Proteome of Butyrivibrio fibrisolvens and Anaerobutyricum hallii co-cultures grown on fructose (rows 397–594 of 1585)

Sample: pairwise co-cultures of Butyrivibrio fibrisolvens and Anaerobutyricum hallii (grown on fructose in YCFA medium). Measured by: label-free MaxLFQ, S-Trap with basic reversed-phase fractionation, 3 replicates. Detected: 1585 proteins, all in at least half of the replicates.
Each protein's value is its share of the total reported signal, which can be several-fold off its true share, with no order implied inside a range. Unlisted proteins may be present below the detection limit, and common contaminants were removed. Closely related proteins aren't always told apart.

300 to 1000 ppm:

| Gene or accession | Protein name | Organism |
| --- | --- | --- |
| SHH02117.1 | hypothetical protein SAMN02745229_00015 | Butyrivibrio fibrisolvens |
| SHH02200.1 | hypothetical protein SAMN02745229_00017 | Butyrivibrio fibrisolvens |
| SHH02919.1 | dihydroxy-acid dehydratase | Butyrivibrio fibrisolvens |
| SHH03040.1 | preprotein translocase subunit YajC | Butyrivibrio fibrisolvens |
| SHH03514.1 | phosphate starvation-inducible protein PhoH | Butyrivibrio fibrisolvens |
| SHH06861.1 | multiple sugar transport system substrate-binding protein | Butyrivibrio fibrisolvens |
| SHH12371.1 | ABC-type glycerol-3-phosphate transport system, substrate-binding protein | Butyrivibrio fibrisolvens |
| SHH12756.1 | oligopeptide transport system ATP-binding protein | Butyrivibrio fibrisolvens |
| SHH13204.1 | transcription termination factor Rho | Butyrivibrio fibrisolvens |
| SHH13764.1 | Thioredoxin reductase | Butyrivibrio fibrisolvens |
| SHH14493.1 | hypothetical protein SAMN02745229_00347 | Butyrivibrio fibrisolvens |
| SHH41388.1 | hypothetical protein SAMN02745229_00381 | Butyrivibrio fibrisolvens |
| SHH42051.1 | zinc-ribbon domain-containing protein | Butyrivibrio fibrisolvens |
| SHH43156.1 | Cobalamin synthesis protein cobW C-terminal domain-containing protein | Butyrivibrio fibrisolvens |
| SHH46515.1 | lactaldehyde reductase | Butyrivibrio fibrisolvens |
| SHH47309.1 | spermidine/putrescine transport system ATP-binding protein | Butyrivibrio fibrisolvens |
| SHH48013.1 | signal recognition particle subunit FFH/SRP54 (srp54) | Butyrivibrio fibrisolvens |
| SHH52657.1 | 1-phosphofructokinase | Butyrivibrio fibrisolvens |
| SHH52783.1 | phosphotransferase system, enzyme I, PtsI | Butyrivibrio fibrisolvens |
| SHH53941.1 | peptide/nickel transport system substrate-binding protein | Butyrivibrio fibrisolvens |
| SHH56267.1 | tripartite ATP-independent transporter solute receptor, DctP family | Butyrivibrio fibrisolvens |
| SHH58513.1 | beta-glucosidase | Butyrivibrio fibrisolvens |
| SHH66505.1 | Ribose 5-phosphate isomerase RpiB | Butyrivibrio fibrisolvens |
| SHH68815.1 | 3-methyl-2-oxobutanoate hydroxymethyltransferase | Butyrivibrio fibrisolvens |
| SHH70477.1 | Sugar (pentulose or hexulose) kinase | Butyrivibrio fibrisolvens |
| SHH82476.1 | DNA-binding transcriptional regulator, MocR family, contains an aminotransferase domain | Butyrivibrio fibrisolvens |
| SHH82920.1 | anthranilate synthase component 1 | Butyrivibrio fibrisolvens |
| SHH84669.1 | NAD(P)H-dependent flavin oxidoreductase YrpB, nitropropane dioxygenase family | Butyrivibrio fibrisolvens |
| SHH85143.1 | beta-fructofuranosidase | Butyrivibrio fibrisolvens |
| SHH85703.1 | alpha-N-arabinofuranosidase | Butyrivibrio fibrisolvens |
| SHH87656.1 | PmbA protein | Butyrivibrio fibrisolvens |
| SHH87936.1 | MutS domain V | Butyrivibrio fibrisolvens |
| SHH88411.1 | ABC-2 type transport system permease protein | Butyrivibrio fibrisolvens |
| SHH89561.1 | Cytidylate kinase | Butyrivibrio fibrisolvens |
| SHH93999.1 | hypothetical protein SAMN02745229_01245 | Butyrivibrio fibrisolvens |
| SHH94060.1 | hypothetical protein SAMN02745229_01248 | Butyrivibrio fibrisolvens |
| SHH94175.1 | starch synthase | Butyrivibrio fibrisolvens |
| SHH94308.1 | RNA polymerase Rpb6 | Butyrivibrio fibrisolvens |
| SHI03632.1 | UDP-N-acetylglucosamine 4-epimerase | Butyrivibrio fibrisolvens |
| SHI03827.1 | NDP-sugar epimerase, includes UDP-GlcNAc-inverting 4,6-dehydratase FlaA1 and capsular polysaccharide biosynthesis protein EpsC | Butyrivibrio fibrisolvens |
| SHI03862.1 | undecaprenyl-phosphate 4-deoxy-4-formamido-L-arabinose transferase | Butyrivibrio fibrisolvens |
| SHI04549.1 | ribose 5-phosphate isomerase B | Butyrivibrio fibrisolvens |
| SHI04569.1 | L-threonylcarbamoyladenylate synthase | Butyrivibrio fibrisolvens |
| SHI04586.1 | Spore germination protein YaaH | Butyrivibrio fibrisolvens |
| SHI05075.1 | NAD-dependent deacetylase | Butyrivibrio fibrisolvens |
| SHI11186.1 | hypothetical protein SAMN02745229_01472 | Butyrivibrio fibrisolvens |
| SHI11586.1 | transcriptional regulator, TetR family | Butyrivibrio fibrisolvens |
| SHI11709.1 | LPXTG-motif cell wall anchor domain-containing protein/fimbrial isopeptide formation D2 domain-containing protein | Butyrivibrio fibrisolvens |
| SHI11929.1 | histidyl-tRNA synthetase | Butyrivibrio fibrisolvens |
| SHI12994.1 | UDPglucose 6-dehydrogenase | Butyrivibrio fibrisolvens |
| SHI13019.1 | capsular exopolysaccharide family | Butyrivibrio fibrisolvens |
| SHI13394.1 | ABC-type multidrug transport system, ATPase and permease component | Butyrivibrio fibrisolvens |
| SHI13905.1 | arabinoxylan arabinofuranohydrolase | Butyrivibrio fibrisolvens |
| SHI15579.1 | Protein of unknown function | Butyrivibrio fibrisolvens |
| SHI15795.1 | glucokinase | Butyrivibrio fibrisolvens |
| SHI18868.1 | GAF domain-containing protein | Butyrivibrio fibrisolvens |
| SHI18877.1 | hypothetical protein SAMN02745229_01983 | Butyrivibrio fibrisolvens |
| SHI20000.1 | Uncharacterized conserved protein, contains tandem ACT domains | Butyrivibrio fibrisolvens |
| SHI20062.1 | D-alanine-D-alanine ligase | Butyrivibrio fibrisolvens |
| SHI20330.1 | hypothetical protein SAMN02745229_02035 | Butyrivibrio fibrisolvens |
| SHI20366.1 | GDP-L-fucose synthase | Butyrivibrio fibrisolvens |
| SHI20416.1 | hypothetical protein SAMN02745229_02050 | Butyrivibrio fibrisolvens |
| SHI20431.1 | flagellar operon protein TIGR03826 | Butyrivibrio fibrisolvens |
| SHI20535.1 | carbohydrate diacid regulator | Butyrivibrio fibrisolvens |
| SHI20769.1 | molecular chaperone DnaJ | Butyrivibrio fibrisolvens |
| SHI20855.1 | hypothetical protein SAMN02745229_02096 | Butyrivibrio fibrisolvens |
| SHI22842.1 | 3-isopropylmalate/(R)-2-methylmalate dehydratase small subunit | Butyrivibrio fibrisolvens |
| SHI22849.1 | Chromosome partitioning ATPase, Mrp family, contains Fe-S cluster | Butyrivibrio fibrisolvens |
| SHI23062.1 | Uncharacterized spore protein YtfJ | Butyrivibrio fibrisolvens |
| SHI23123.1 | EDD domain protein, DegV family | Butyrivibrio fibrisolvens |
| SHI23160.1 | hypothetical protein SAMN02745229_02248 | Butyrivibrio fibrisolvens |
| SHI24149.1 | hypothetical protein SAMN02745229_02313 | Butyrivibrio fibrisolvens |
| SHI24452.1 | indolepyruvate ferredoxin oxidoreductase alpha subunit | Butyrivibrio fibrisolvens |
| SHI25225.1 | arginyl-tRNA synthetase | Butyrivibrio fibrisolvens |
| SHI25246.1 | ATP-binding cassette, subfamily B | Butyrivibrio fibrisolvens |
| SHI25252.1 | Uncharacterized membrane-anchored protein YitT, contains DUF161 and DUF2179 domains | Butyrivibrio fibrisolvens |
| SHI25345.1 | cysteinyl-tRNA synthetase | Butyrivibrio fibrisolvens |
| SHI25359.1 | 23S rRNA (guanosine2251-2'-O)-methyltransferase | Butyrivibrio fibrisolvens |
| SHI25366.1 | large subunit ribosomal protein L31 | Butyrivibrio fibrisolvens |
| SHI25959.1 | 1,4-alpha-glucan branching enzyme | Butyrivibrio fibrisolvens |
| SHI25997.1 | Uncharacterized protein family (UPF0051) | Butyrivibrio fibrisolvens |
| SHI26001.1 | Fe-S cluster assembly protein SufB | Butyrivibrio fibrisolvens |
| SHI26006.1 | Fe-S cluster assembly ATP-binding protein | Butyrivibrio fibrisolvens |
| SHI26124.1 | DNA-binding response regulator, OmpR family, contains REC and winged-helix (wHTH) domain | Butyrivibrio fibrisolvens |
| SHI27131.1 | translation initiation factor IF-1 | Butyrivibrio fibrisolvens |
| SHI27734.1 | PH domain-containing protein | Butyrivibrio fibrisolvens |
| SHI28380.1 | hypothetical protein SAMN02745229_02751 | Butyrivibrio fibrisolvens |
| SHI28465.1 | UDP-galactopyranose mutase | Butyrivibrio fibrisolvens |
| SHI28500.1 | flagellar assembly factor FliW | Butyrivibrio fibrisolvens |
| SHI29492.1 | raffinose/stachyose/melibiose transport system substrate-binding protein | Butyrivibrio fibrisolvens |
| SHI29708.1 | alpha-D-xyloside xylohydrolase | Butyrivibrio fibrisolvens |
| SHI31303.1 | 4Fe-4S single cluster domain-containing protein | Butyrivibrio fibrisolvens |
| SHI35976.1 | carbamate kinase | Butyrivibrio fibrisolvens |
| SHI38796.1 | dihydrofolate reductase | Butyrivibrio fibrisolvens |
| SHI40302.1 | protein CcmA, bactofilin family | Butyrivibrio fibrisolvens |
| SHI40354.1 | Trp operon repressor family | Butyrivibrio fibrisolvens |
| SHI42405.1 | endo-1,4-beta-xylanase | Butyrivibrio fibrisolvens |
| SHI43537.1 | starch phosphorylase | Butyrivibrio fibrisolvens |
| SHI43823.1 | dihydroorotase | Butyrivibrio fibrisolvens |
| SHI46249.1 | glutamine synthetase | Butyrivibrio fibrisolvens |
| SHI47346.1 | carbamoyl-phosphate synthase small subunit | Butyrivibrio fibrisolvens |
| SHI49208.1 | 3-hydroxyacyl-[acyl-carrier-protein] dehydratase | Butyrivibrio fibrisolvens |
| SHI50009.1 | glutathione peroxidase | Butyrivibrio fibrisolvens |
| SHI50315.1 | ribonucleoside-triphosphate reductase class III catalytic subunit | Butyrivibrio fibrisolvens |
| SHI51755.1 | cell division protease FtsH | Butyrivibrio fibrisolvens |
| SHI51948.1 | Hpr(Ser) kinase/phosphatase | Butyrivibrio fibrisolvens |
| SHI55562.1 | alpha-N-arabinofuranosidase | Butyrivibrio fibrisolvens |
| SHI56194.1 | DNA polymerase-3 subunit beta | Butyrivibrio fibrisolvens |
| SHI56639.1 | chromosome partitioning protein | Butyrivibrio fibrisolvens |
| SHI59518.1 | NusB antitermination factor | Butyrivibrio fibrisolvens |
| SHI59729.1 | 1-deoxy-D-xylulose-5-phosphate synthase | Butyrivibrio fibrisolvens |
| SHI59895.1 | transcriptional regulator, ArgR family | Butyrivibrio fibrisolvens |
| SHI70475.1 | XTP/dITP diphosphohydrolase | Butyrivibrio fibrisolvens |
| SHI70739.1 | cellobiose phosphorylase | Butyrivibrio fibrisolvens |
| SHI71090.1 | carboxypeptidase Taq | Butyrivibrio fibrisolvens |
| SHI72678.1 | two-component system, chemotaxis family, response regulator CheY | Butyrivibrio fibrisolvens |
| SHI73211.1 | 2-C-methyl-D-erythritol 4-phosphate cytidylyltransferase | Butyrivibrio fibrisolvens |
| SHI73318.1 | DNA-binding transcriptional activator of the SARP family | Butyrivibrio fibrisolvens |
| SHI80579.1 | phosphoserine phosphatase | Butyrivibrio fibrisolvens |
| SHI84443.1 | cytidylate kinase | Butyrivibrio fibrisolvens |
| SHI84769.1 | electron transport complex protein RnfD | Butyrivibrio fibrisolvens |
| SHI90496.1 | DNA-binding response regulator, OmpR family, contains REC and winged-helix (wHTH) domain | Butyrivibrio fibrisolvens |
| SHI91511.1 | Putative TM nitroreductase | Butyrivibrio fibrisolvens |
| SHI92308.1 | homoserine dehydrogenase | Butyrivibrio fibrisolvens |
| SHI92596.1 | hypothetical protein SAMN02745229_03850 | Butyrivibrio fibrisolvens |
| SHI93370.1 | alpha-N-arabinofuranosidase | Butyrivibrio fibrisolvens |
| SHI93694.1 | hypothetical protein SAMN02745229_03863 | Butyrivibrio fibrisolvens |
| SHI94361.1 | diamine N-acetyltransferase | Butyrivibrio fibrisolvens |
| SHI94966.1 | hypothetical protein SAMN02745229_03882 | Butyrivibrio fibrisolvens |
| SHI95652.1 | asparagine synthase (glutamine-hydrolysing) | Butyrivibrio fibrisolvens |
| SHI96412.1 | Membrane protease subunit, stomatin/prohibitin family, contains C-terminal Zn-ribbon domain | Butyrivibrio fibrisolvens |
| SHI97349.1 | hypothetical protein SAMN02745229_03920 | Butyrivibrio fibrisolvens |
| SHJ03314.1 | hypothetical protein SAMN02745229_04003 | Butyrivibrio fibrisolvens |
| SHJ03756.1 | dTDP-4-dehydrorhamnose 3,5-epimerase | Butyrivibrio fibrisolvens |
| SHJ06027.1 | transcriptional attenuator, LytR family | Butyrivibrio fibrisolvens |
| SHJ06878.1 | Acetyltransferase (GNAT) family protein | Butyrivibrio fibrisolvens |
| SHJ10246.1 | glutamine synthetase | Butyrivibrio fibrisolvens |
| WP_005347536.1 | 30S ribosomal protein S17 | Anaerobutyricum hallii |
| WP_005349454.1 | glucose-1-phosphate adenylyltransferase | Anaerobutyricum hallii |
| WP_021907074.1 | BMC domain-containing protein | Anaerobutyricum hallii |
| WP_021907411.1 | Mrp/NBP35 family ATP-binding protein | Anaerobutyricum hallii |
| WP_021907780.1 | glucose-6-phosphate isomerase | Anaerobutyricum hallii |
| WP_096239080.1 | proline--tRNA ligase | Anaerobutyricum hallii |
| WP_096239108.1 | glutamine--fructose-6-phosphate transaminase (isomerizing) | Anaerobutyricum hallii |
| WP_096239349.1 | L,D-transpeptidase family protein | Anaerobutyricum hallii |
| WP_096239362.1 | trigger factor | Anaerobutyricum hallii |
| WP_096239388.1 | carbamoyl-phosphate synthase large subunit | Anaerobutyricum hallii |
| WP_096239525.1 | nickel-dependent lactate racemase | Anaerobutyricum hallii |
| WP_096239531.1 | PTS mannose/fructose/sorbose transporter family subunit IID | Anaerobutyricum hallii |
| WP_096239610.1 | transcription termination/antitermination protein NusA | Anaerobutyricum hallii |
| WP_096240271.1 | phosphoribosylformylglycinamidine synthase | Anaerobutyricum hallii |
| WP_096240487.1 | NADPH-dependent glutamate synthase | Anaerobutyricum hallii |
| WP_096240523.1 | 23S rRNA (guanosine(2251)-2'-O)-methyltransferase RlmB | Anaerobutyricum hallii |
| WP_096240525.1 | cysteine--tRNA ligase | Anaerobutyricum hallii |
| WP_096240734.1 | phosphoribosylformylglycinamidine cyclo-ligase | Anaerobutyricum hallii |
| WP_096240845.1 | 4-hydroxy-tetrahydrodipicolinate synthase | Anaerobutyricum hallii |
| WP_096240912.1 | threonine synthase | Anaerobutyricum hallii |
| WP_096241090.1 | 50S ribosomal protein L10 | Anaerobutyricum hallii |
| WP_096241174.1 | substrate-binding domain-containing protein | Anaerobutyricum hallii |
| WP_096241194.1 | pyruvate kinase | Anaerobutyricum hallii |

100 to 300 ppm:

| Gene or accession | Protein name | Matched species |
| --- | --- | --- |
| SHH12656.1 | oligoendopeptidase, M3 family | Butyrivibrio fibrisolvens |
| SHH13721.1 | CxxC motif-containing protein | Butyrivibrio fibrisolvens |
| SHH43197.1 | TIGR03943 family protein | Butyrivibrio fibrisolvens |
| SHH46703.1 | Flavorubredoxin | Butyrivibrio fibrisolvens |
| SHH69101.1 | putative multiple sugar transport system permease protein | Butyrivibrio fibrisolvens |
| SHH82445.1 | diaminopimelate decarboxylase | Butyrivibrio fibrisolvens |
| SHH84378.1 | NAD(P)H dehydrogenase (quinone) | Butyrivibrio fibrisolvens |
| SHH85093.1 | putative aldouronate transport system permease protein | Butyrivibrio fibrisolvens |
| SHH85517.1 | 4-methyl-5(b-hydroxyethyl)-thiazole monophosphate biosynthesis | Butyrivibrio fibrisolvens |
| SHH87911.1 | 5-methylthioadenosine/S-adenosylhomocysteine deaminase | Butyrivibrio fibrisolvens |
| SHH88629.1 | peptidase T | Butyrivibrio fibrisolvens |
| SHI03337.1 | N-acetylneuraminate synthase | Butyrivibrio fibrisolvens |
| SHI11229.1 | molecular chaperone HtpG | Butyrivibrio fibrisolvens |
| SHI12732.1 | Cellulose biosynthesis protein BcsQ | Butyrivibrio fibrisolvens |
| SHI13248.1 | HPr Serine kinase C-terminal domain-containing protein | Butyrivibrio fibrisolvens |
| SHI13950.1 | [FeFe] hydrogenase, group B1/B3 | Butyrivibrio fibrisolvens |
| SHI15358.1 | two-component system, chemotaxis family, sensor kinase CheA | Butyrivibrio fibrisolvens |
| SHI17648.1 | raffinose/stachyose/melibiose transport system permease protein | Butyrivibrio fibrisolvens |
| SHI20070.1 | dipeptidase | Butyrivibrio fibrisolvens |
| SHI23329.1 | GTP-binding protein | Butyrivibrio fibrisolvens |
| SHI25410.1 | EDD domain protein, DegV family | Butyrivibrio fibrisolvens |
| SHI25488.1 | DNA-binding response regulator, OmpR family, contains REC and winged-helix (wHTH) domain | Butyrivibrio fibrisolvens |
| SHI46748.1 | ATP-dependent Clp protease ATP-binding subunit ClpC | Butyrivibrio fibrisolvens |
| SHI48752.1 | Protein of unknown function | Butyrivibrio fibrisolvens |
| SHI55471.1 | beta-galactosidase | Butyrivibrio fibrisolvens |
| SHI80502.1 | RND family efflux transporter, MFP subunit | Butyrivibrio fibrisolvens |
| SHI90179.1 | methionyl-tRNA formyltransferase | Butyrivibrio fibrisolvens |
| SHI90332.1 | protein phosphatase | Butyrivibrio fibrisolvens |
| SHI95775.1 | glutamine synthetase | Butyrivibrio fibrisolvens |
| SHI98268.1 | GTP-binding protein | Butyrivibrio fibrisolvens |
| SHJ03344.1 | aspartate aminotransferase | Butyrivibrio fibrisolvens |
| SHJ07053.1 | hypothetical protein SAMN02745229_04058 | Butyrivibrio fibrisolvens |
| WP_096239481.1 | ABC transporter substrate-binding protein | Anaerobutyricum hallii |
| WP_096239873.1 | glutamine synthetase type III | Anaerobutyricum hallii |
| WP_096240381.1 | putative manganese-dependent inorganic diphosphatase | Anaerobutyricum hallii |
| WP_096240733.1 | phosphoribosylamine--glycine ligase | Anaerobutyricum hallii |
| WP_096241122.1 | NAD(P)/FAD-dependent oxidoreductase | Anaerobutyricum hallii |
| WP_096241302.1 | propanediol/glycerol family dehydratase medium subunit | Anaerobutyricum hallii |